## Uncharacterized protein (ZMYND11), Gallus gallus [A0A1D5PNL6]

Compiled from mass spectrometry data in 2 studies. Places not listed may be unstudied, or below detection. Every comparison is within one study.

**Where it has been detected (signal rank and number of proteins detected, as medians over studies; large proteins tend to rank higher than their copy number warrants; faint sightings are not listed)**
chondrogenic micromass culture  rank 3600 of 5900 (1 study)
DT40 cells  rank 4200 of 6100 (1 study)

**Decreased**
day 15 vs day 1 of chondrogenic culture — chondrogenic micromass cultures from chicken embryonic limb bud chondroprogenitor cells — quantified only in Day 1 (n=3)
day 6 vs day 1 of chondrogenic culture — chondrogenic micromass cultures from chicken embryonic limb bud chondroprogenitor cells — 1.5-fold (n=3)